Drosophila melanogaster Dmel\CG6908 – Uncharacterized protein, isoform A

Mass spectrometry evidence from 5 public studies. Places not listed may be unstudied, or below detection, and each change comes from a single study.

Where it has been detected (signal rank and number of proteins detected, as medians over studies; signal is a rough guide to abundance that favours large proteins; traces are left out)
larva — #420 of 5100 (2 studies, 280 to 560)
prepupa — #870 of 6900 (1 study)
head — #1600 of 5100 (2 studies, 1000 to 2100)

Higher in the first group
P. entomophila infection (6 h) vs uninfected — dissected guts of adult male Drosophila melanogaster — 1.6x (n=5)
P. entomophila infection (16 h) vs uninfected — dissected guts of adult female Drosophila melanogaster — 2x (n=5)

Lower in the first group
POLγ exonuclease-deficient mtDNA mutator vs tamas wild-type control — fat body of third instar Drosophila melanogaster larvae — 4.6x (n=4)
POLγ exonuclease-deficient mtDNA mutator vs tamas wild-type control — whole third instar Drosophila melanogaster larvae — 2.9x (n=4)
Lsp2 knockdown vs control — Drosophila melanogaster prepupae — 1.7x (n=6)